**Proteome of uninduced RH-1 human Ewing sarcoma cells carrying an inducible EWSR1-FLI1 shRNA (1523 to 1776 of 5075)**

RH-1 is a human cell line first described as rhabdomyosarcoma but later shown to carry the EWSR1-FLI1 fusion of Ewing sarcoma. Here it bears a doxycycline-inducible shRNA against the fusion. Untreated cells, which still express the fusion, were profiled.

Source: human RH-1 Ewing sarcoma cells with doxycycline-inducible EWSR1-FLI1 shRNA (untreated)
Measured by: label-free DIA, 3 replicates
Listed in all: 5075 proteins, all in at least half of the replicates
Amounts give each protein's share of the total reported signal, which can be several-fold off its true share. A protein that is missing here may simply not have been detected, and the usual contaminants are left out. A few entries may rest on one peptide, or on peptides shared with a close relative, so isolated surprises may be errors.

| rank | gene name | name | amount (ppm) |
| --- | --- | --- | --- |
| 1523 | EIF2B4 | Translation initiation factor eIF2B subunit delta | 85 |
| 1524 | GSS | Glutathione synthetase | 85 |
| 1525 | POFUT1 | GDP-fucose protein O-fucosyltransferase 1 | 85 |
| 1526 | AGPS | Alkyldihydroxyacetonephosphate synthase, peroxisomal | 85 |
| 1527 | CSTF1 | Cleavage stimulation factor subunit 1 | 85 |
| 1528 | LAS1L | Ribosomal biogenesis protein LAS1L | 85 |
| 1529 | DNAJC13 | DnaJ homolog subfamily C member 13 | 85 |
| 1530 | YKT6 | Synaptobrevin homolog YKT6 | 85 |
| 1531 | ADK | Adenosine kinase | 85 |
| 1532 | COL6A1 | Collagen alpha-1(VI) chain | 85 |
| 1533 | PREP | Prolyl endopeptidase | 85 |
| 1534 | NAE1 | NEDD8-activating enzyme E1 regulatory subunit | 85 |
| 1535 | SRSF9 | Serine/arginine-rich splicing factor 9 | 85 |
| 1536 | SCYL1 | N-terminal kinase-like protein | 85 |
| 1537 | PIN1 | Peptidyl-prolyl cis-trans isomerase NIMA-interacting 1 | 84 |
| 1538 | PPP1CA | Serine/threonine-protein phosphatase PP1-alpha catalytic subunit | 84 |
| 1539 | SF3B4 | Splicing factor 3B subunit 4 | 84 |
| 1540 | PARP9 | Protein mono-ADP-ribosyltransferase PARP9 | 84 |
| 1541 | PPP1CC | Serine/threonine-protein phosphatase PP1-gamma catalytic subunit | 84 |
| 1542 | STK4 | Serine/threonine-protein kinase 4 | 84 |
| 1543 | PLXNB2 | Plexin-B2 | 84 |
| 1544 | KIF11 | Kinesin-like protein KIF11 | 84 |
| 1545 | NUP43 | Nucleoporin Nup43 | 84 |
| 1546 | CRNKL1 | Crooked neck-like protein 1 | 84 |
| 1547 | NHP2 | H/ACA ribonucleoprotein complex subunit 2 | 83 |
| 1548 | MORC2 | ATPase MORC2 | 83 |
| 1549 | DAD1 | Dolichyl-diphosphooligosaccharide--protein glycosyltransferase subunit DAD1 | 83 |
| 1550 | NRBP1 | Nuclear receptor-binding protein | 83 |
| 1551 | PDLIM5 | PDZ and LIM domain protein 5 | 83 |
| 1552 | FDFT1 | Squalene synthase | 83 |
| 1553 | HIP1 | Huntingtin-interacting protein 1 | 83 |
| 1554 | FOCAD | Focadhesin | 83 |
| 1555 | CLPP | ATP-dependent Clp protease proteolytic subunit, mitochondrial | 83 |
| 1556 | TBC1D9B | TBC1 domain family member 9B | 83 |
| 1557 | RAB18 | Ras-related protein Rab-18 | 83 |
| 1558 | ZMPSTE24 | CAAX prenyl protease 1 homolog | 83 |
| 1559 | PCBP3 | Poly(rC)-binding protein 3 | 83 |
| 1560 | SKIC2 | Superkiller complex protein 2 | 83 |
| 1561 | ACP1 | Low molecular weight phosphotyrosine protein phosphatase | 83 |
| 1562 | GPKOW | G-patch domain and KOW motifs-containing protein | 83 |
| 1563 | WDR5 | WD repeat-containing protein 5 | 83 |
| 1564 | MRPS9 | Small ribosomal subunit protein uS9m | 82 |
| 1565 | ANXA7 | Annexin A7 | 82 |
| 1566 | PI4K2A | Phosphatidylinositol 4-kinase type 2-alpha | 82 |
| 1567 | DIABLO | Diablo IAP-binding mitochondrial protein | 82 |
| 1568 | INTS1 | Integrator complex subunit 1 | 82 |
| 1569 | ETFA | Electron transfer flavoprotein subunit alpha, mitochondrial | 82 |
| 1570 | TES | Testin | 82 |
| 1571 | DDX3Y | ATP-dependent RNA helicase DDX3Y | 81 |
| 1572 | SCD | Stearoyl-CoA desaturase | 81 |
| 1573 | MCTS1 | Malignant T-cell-amplified sequence 1 | 81 |
| 1574 | NDUFS7 | NADH dehydrogenase [ubiquinone] iron-sulfur protein 7, mitochondrial | 81 |
| 1575 | CMPK1 | UMP-CMP kinase | 81 |
| 1576 | PPIF | Peptidyl-prolyl cis-trans isomerase F, mitochondrial | 81 |
| 1577 | HDGFL2 | Hepatoma-derived growth factor-related protein 2 | 81 |
| 1578 | DST | Dystonin | 81 |
| 1579 | AAK1 | AP2-associated protein kinase 1 | 81 |
| 1580 | TM9SF2 | Transmembrane 9 superfamily member 2 | 80 |
| 1581 | RAB1B | Ras-related protein Rab-1B | 80 |
| 1582 | KLC1 | Kinesin light chain 1 | 80 |
| 1583 | SNX9 | Sorting nexin-9 | 80 |
| 1584 | AKAP12 | A-kinase anchor protein 12 | 80 |
| 1585 | RMDN1 | Regulator of microtubule dynamics protein 1 | 80 |
| 1586 | DNAJC2 | DnaJ homolog subfamily C member 2 | 80 |
| 1587 | LACTB2 | Endoribonuclease LACTB2 | 80 |
| 1588 | IK | Protein Red | 80 |
| 1589 | NAA50 | N-alpha-acetyltransferase 50 | 80 |
| 1590 | CSK | Tyrosine-protein kinase CSK | 79 |
| 1591 | DCTN3 | Dynactin subunit 3 | 79 |
| 1592 | GIGYF2 | GRB10-interacting GYF protein 2 | 79 |
| 1593 | RIC8A | Chaperone Ric-8A | 79 |
| 1594 | MRPL4 | Large ribosomal subunit protein uL4m | 79 |
| 1595 | SBDS | Ribosome maturation protein SBDS | 79 |
| 1596 | POLR2E | DNA-directed RNA polymerases I, II, and III subunit RPABC1 | 79 |
| 1597 | MRPL38 | Large ribosomal subunit protein mL38 | 78 |
| 1598 | ATAD3A | ATPase family AAA domain-containing protein 3A | 78 |
| 1599 | COPS5 | COP9 signalosome complex subunit 5 | 78 |
| 1600 | SNX5 | Sorting nexin-5 | 78 |
| 1601 | DDX54 | ATP-dependent RNA helicase DDX54 | 78 |
| 1602 | SCFD1 | Sec1 family domain-containing protein 1 | 78 |
| 1603 | DNAJC8 | DnaJ homolog subfamily C member 8 | 78 |
| 1604 | POGLUT3 | Protein O-glucosyltransferase 3 | 78 |
| 1605 | PPID | Peptidyl-prolyl cis-trans isomerase D | 78 |
| 1606 | TPX2 | Targeting protein for Xklp2 | 77 |
| 1607 | NT5DC1 | 5'-nucleotidase domain-containing protein 1 | 77 |
| 1608 | PREPL | Prolyl endopeptidase-like | 77 |
| 1609 | YTHDF2 | YTH domain-containing family protein 2 | 77 |
| 1610 | PPWD1 | Peptidylprolyl isomerase domain and WD repeat-containing protein 1 | 77 |
| 1611 | TAF15 | TATA-binding protein-associated factor 2N | 77 |
| 1612 | DNAAF5 | Dynein axonemal assembly factor 5 | 77 |
| 1613 | PGM3 | Phosphoacetylglucosamine mutase | 77 |
| 1614 | TRA2A | Transformer-2 protein homolog alpha | 77 |
| 1615 | MAP2K2 | Dual specificity mitogen-activated protein kinase kinase 2 | 77 |
| 1616 | SPTBN5 | Spectrin beta chain, non-erythrocytic 5 | 77 |
| 1617 | KMT2A | Histone-lysine N-methyltransferase 2A | 76 |
| 1618 | FANCI | Fanconi anemia group I protein | 76 |
| 1619 | COPG2 | Coatomer subunit gamma-2 | 76 |
| 1620 | PM20D2 | Xaa-Arg dipeptidase | 76 |
| 1621 | YARS2 | Tyrosine--tRNA ligase, mitochondrial | 76 |
| 1622 | RFC5 | Replication factor C subunit 5 | 76 |
| 1623 | NIPSNAP2 | Protein NipSnap homolog 2 | 76 |
| 1624 | CUL5 | Cullin-5 | 76 |
| 1625 | TM9SF4 | Transmembrane 9 superfamily member 4 | 76 |
| 1626 | ACBD3 | Golgi resident protein GCP60 | 76 |
| 1627 | DHX29 | ATP-dependent RNA helicase DHX29 | 76 |
| 1628 | STX7 | Syntaxin-7 | 76 |
| 1629 | CHCHD3 | MICOS complex subunit MIC19 | 76 |
| 1630 | RPS4Y1 | Small ribosomal subunit protein eS4, Y isoform 1 | 76 |
| 1631 | GTF3C1 | General transcription factor 3C polypeptide 1 | 75 |
| 1632 | INTS2 | Integrator complex subunit 2 | 75 |
| 1633 | ANKFY1 | Rabankyrin-5 | 75 |
| 1634 | DDX19A | ATP-dependent RNA helicase DDX19A | 75 |
| 1635 | USP10 | Ubiquitin carboxyl-terminal hydrolase 10 | 75 |
| 1636 | DNAJC11 | DnaJ homolog subfamily C member 11 | 75 |
| 1637 | SCYL2 | SCY1-like protein 2 | 75 |
| 1638 | LRBA | Lipopolysaccharide-responsive and beige-like anchor protein | 75 |
| 1639 | PLOD3 | Multifunctional procollagen lysine hydroxylase and glycosyltransferase LH3 | 75 |
| 1640 | RAC1 | Ras-related C3 botulinum toxin substrate 1 | 75 |
| 1641 | FAM3C | Protein FAM3C | 75 |
| 1642 | FAM98A | Protein FAM98A | 75 |
| 1643 | SOD1 | Superoxide dismutase [Cu-Zn] | 75 |
| 1644 | TAF1 | Transcription initiation factor TFIID subunit 1 | 75 |
| 1645 | SF3B6 | Splicing factor 3B subunit 6 | 75 |
| 1646 | OXCT1 | Succinyl-CoA:3-ketoacid coenzyme A transferase 1, mitochondrial | 75 |
| 1647 | CBX1 | Chromobox protein homolog 1 | 74 |
| 1648 | CRYBG3 | Very large A-kinase anchor protein | 74 |
| 1649 | PLRG1 | Pleiotropic regulator 1 | 74 |
| 1650 | PWP2 | Periodic tryptophan protein 2 homolog | 74 |
| 1651 | NDUFB4 | NADH dehydrogenase [ubiquinone] 1 beta subcomplex subunit 4 | 74 |
| 1652 | LGALS3BP | Galectin-3-binding protein | 74 |
| 1653 | UBE2V1 | Ubiquitin-conjugating enzyme E2 variant 1 | 74 |
| 1654 | LRRC40 | Leucine-rich repeat-containing protein 40 | 74 |
| 1655 | NUDT1 | Oxidized purine nucleoside triphosphate hydrolase | 74 |
| 1656 | XAB2 | Pre-mRNA-splicing factor SYF1 | 74 |
| 1657 | VPS26A | Vacuolar protein sorting-associated protein 26A | 74 |
| 1658 | MTA1 | Metastasis-associated protein MTA1 | 74 |
| 1659 | LGALS1 | Galectin-1 | 74 |
| 1660 | PRPS2 | Ribose-phosphate pyrophosphokinase 2 | 74 |
| 1661 | NAA25 | N-alpha-acetyltransferase 25, NatB auxiliary subunit | 74 |
| 1662 | NOL6 | Nucleolar protein 6 | 74 |
| 1663 | TPD52L2 | Tumor protein D54 | 73 |
| 1664 | IFT25 | Intraflagellar transport protein 25 homolog | 73 |
| 1665 | MICALL1 | MICAL-like protein 1 | 73 |
| 1666 | ZW10 | Centromere/kinetochore protein zw10 homolog | 73 |
| 1667 | IDH3A | Isocitrate dehydrogenase [NAD] subunit alpha, mitochondrial | 73 |
| 1668 | PPP4C | Serine/threonine-protein phosphatase 4 catalytic subunit | 73 |
| 1669 | RSU1 | Ras suppressor protein 1 | 73 |
| 1670 | RO60 | RNA-binding protein RO60 | 73 |
| 1671 | GATD3 | Glutamine amidotransferase-like class 1 domain-containing protein 3, mitochondrial | 73 |
| 1672 | RPS28 | Small ribosomal subunit protein eS28 | 73 |
| 1673 | ARPC1A | Actin-related protein 2/3 complex subunit 1A | 73 |
| 1674 | SEC16A | Protein transport protein Sec16A | 73 |
| 1675 | MFGE8 | Lactadherin | 73 |
| 1676 | ST13 | Hsc70-interacting protein | 73 |
| 1677 | USP15 | Ubiquitin carboxyl-terminal hydrolase 15 | 73 |
| 1678 | HSPBP1 | Hsp70-binding protein 1 | 73 |
| 1679 | RRS1 | Ribosome biogenesis regulatory protein homolog | 73 |
| 1680 | PIK3C3 | Phosphatidylinositol 3-kinase catalytic subunit type 3 | 72 |
| 1681 | ANKHD1 | Ankyrin repeat and KH domain-containing protein 1 | 72 |
| 1682 | GGCT | Gamma-glutamylcyclotransferase | 72 |
| 1683 | ANK2 | Ankyrin-2 | 72 |
| 1684 | PATJ | InaD-like protein | 72 |
| 1685 | TRAPPC9 | Trafficking protein particle complex subunit 9 | 72 |
| 1686 | SELENBP1 | Methanethiol oxidase | 72 |
| 1687 | ARFGAP1 | ADP-ribosylation factor GTPase-activating protein 1 | 72 |
| 1688 | GRHPR | Glyoxylate reductase/hydroxypyruvate reductase | 72 |
| 1689 | NUP88 | Nuclear pore complex protein Nup88 | 72 |
| 1690 | TMEM165 | Putative divalent cation/proton antiporter TMEM165 | 72 |
| 1691 | DARS2 | Aspartate--tRNA ligase, mitochondrial | 72 |
| 1692 | PCMT1 | Protein-L-isoaspartate(D-aspartate) O-methyltransferase | 72 |
| 1693 | PITRM1 | Presequence protease, mitochondrial | 72 |
| 1694 | APRT | Adenine phosphoribosyltransferase | 72 |
| 1695 | USP4 | Ubiquitin carboxyl-terminal hydrolase 4 | 72 |
| 1696 | ADD1 | Alpha-adducin | 72 |
| 1697 | SLC25A12 | Electrogenic aspartate/glutamate antiporter SLC25A12, mitochondrial | 71 |
| 1698 | SRRM1 | Serine/arginine repetitive matrix protein 1 | 71 |
| 1699 | EBP | 3-beta-hydroxysteroid-Delta(8),Delta(7)-isomerase | 71 |
| 1700 | TEX10 | Testis-expressed protein 10 | 71 |
| 1701 | PUM3 | Pumilio homolog 3 | 71 |
| 1702 | PPP1R12A | Protein phosphatase 1 regulatory subunit 12A | 71 |
| 1703 | NSA2 | Ribosome biogenesis protein NSA2 homolog | 71 |
| 1704 | COPS6 | COP9 signalosome complex subunit 6 | 71 |
| 1705 | GMPR2 | GMP reductase 2 | 71 |
| 1706 | ZNF532 | Zinc finger protein 532 | 71 |
| 1707 | DHX37 | Probable ATP-dependent RNA helicase DHX37 | 71 |
| 1708 | NIT2 | Omega-amidase NIT2 | 71 |
| 1709 | TAGLN2 | Transgelin-2 | 71 |
| 1710 | RFC3 | Replication factor C subunit 3 | 71 |
| 1711 | EHD1 | EH domain-containing protein 1 | 71 |
| 1712 | LPCAT1 | Lysophosphatidylcholine acyltransferase 1 | 70 |
| 1713 | MRPL11 | Large ribosomal subunit protein uL11m | 70 |
| 1714 | LANCL1 | Glutathione S-transferase LANCL1 | 70 |
| 1715 | CUTA | Protein CutA | 70 |
| 1716 | DHCR7 | 7-dehydrocholesterol reductase | 70 |
| 1717 | PRIM2 | DNA primase large subunit | 70 |
| 1718 | GALE | UDP-glucose 4-epimerase | 70 |
| 1719 | MORF4L1 | Mortality factor 4-like protein 1 | 70 |
| 1720 | ACSL3 | Fatty acid CoA ligase Acsl3 | 70 |
| 1721 | RAI14 | Ankycorbin | 70 |
| 1722 | RBBP5 | Retinoblastoma-binding protein 5 | 70 |
| 1723 | ANXA11 | Annexin A11 | 69 |
| 1724 | HM13 | Signal peptide peptidase | 69 |
| 1725 | SRI | Sorcin | 69 |
| 1726 | DENND4A | C-myc promoter-binding protein | 69 |
| 1727 | RNF40 | E3 ubiquitin-protein ligase BRE1B | 69 |
| 1728 | RAE1 | mRNA export factor RAE1 | 69 |
| 1729 | ALDH1B1 | Aldehyde dehydrogenase X, mitochondrial | 69 |
| 1730 | ADAM17 | Disintegrin and metalloproteinase domain-containing protein 17 | 69 |
| 1731 | ANKLE2 | Ankyrin repeat and LEM domain-containing protein 2 | 69 |
| 1732 | DTYMK | Thymidylate kinase | 69 |
| 1733 | SLFN11 | Schlafen family member 11 | 69 |
| 1734 | MRPL24 | Large ribosomal subunit protein uL24m | 69 |
| 1735 | NUFIP2 | FMR1-interacting protein NUFIP2 | 68 |
| 1736 | MMS19 | MMS19 nucleotide excision repair protein homolog | 68 |
| 1737 | SPAG9 | C-Jun-amino-terminal kinase-interacting protein 4 | 68 |
| 1738 | AIP | AH receptor-interacting protein | 68 |
| 1739 | PLPBP | Pyridoxal phosphate homeostasis protein | 68 |
| 1740 | CPT2 | Carnitine O-palmitoyltransferase 2, mitochondrial | 68 |
| 1741 | HPRT1 | Hypoxanthine-guanine phosphoribosyltransferase | 68 |
| 1742 | POLR3C | DNA-directed RNA polymerase III subunit RPC3 | 68 |
| 1743 | GFUS | GDP-L-fucose synthase | 68 |
| 1744 | MRPL2 | Large ribosomal subunit protein uL2m | 68 |
| 1745 | TMX1 | Thioredoxin-related transmembrane protein 1 | 68 |
| 1746 | KIAA1217 | Sickle tail protein homolog | 68 |
| 1747 | MYO18A | Unconventional myosin-XVIIIa | 68 |
| 1748 | SEC23A | Protein transport protein Sec23A | 68 |
| 1749 | AAAS | Aladin | 68 |
| 1750 | DERL1 | Derlin-1 | 68 |
| 1751 | TMEM205 | Transmembrane protein 205 | 68 |
| 1752 | PTK2 | Focal adhesion kinase 1 | 68 |
| 1753 | SNRPB2 | U2 small nuclear ribonucleoprotein B'' | 68 |
| 1754 | TIA1 | Cytotoxic granule associated RNA binding protein TIA1 | 67 |
| 1755 | KYAT3 | Kynurenine--oxoglutarate transaminase 3 | 67 |
| 1756 | CCDC124 | Coiled-coil domain-containing protein 124 | 67 |
| 1757 | CTNNB1 | Catenin beta-1 | 67 |
| 1758 | SPCS2 | Signal peptidase complex subunit 2 | 67 |
| 1759 | SRSF5 | Serine/arginine-rich splicing factor 5 | 67 |
| 1760 | SNU13 | NHP2-like protein 1 | 67 |
| 1761 | ZMYM3 | Zinc finger MYM-type protein 3 | 67 |
| 1762 | PDCD4 | Programmed cell death protein 4 | 67 |
| 1763 | COMT | Catechol O-methyltransferase | 67 |
| 1764 | MRPL23 | Large ribosomal subunit protein uL23m | 67 |
| 1765 | ECHDC1 | Ethylmalonyl-CoA decarboxylase | 67 |
| 1766 | L1RE1 | LINE-1 retrotransposable element ORF1 protein | 66 |
| 1767 | PRX | Periaxin | 66 |
| 1768 | DENR | Density-regulated protein | 66 |
| 1769 | PPP1R7 | Protein phosphatase 1 regulatory subunit 7 | 66 |
| 1770 | BARD1 | BRCA1-associated RING domain protein 1 | 66 |
| 1771 | PPP2R5D | Serine/threonine-protein phosphatase 2A 56 kDa regulatory subunit delta isoform | 66 |
| 1772 | RABGGTB | Geranylgeranyl transferase type-2 subunit beta | 66 |
| 1773 | CDK2 | Cyclin-dependent kinase 2 | 66 |
| 1774 | ARID2 | AT-rich interactive domain-containing protein 2 | 66 |
| 1775 | MRPL19 | Large ribosomal subunit protein bL19m | 66 |
| 1776 | SEC23B | Protein transport protein Sec23B | 66 |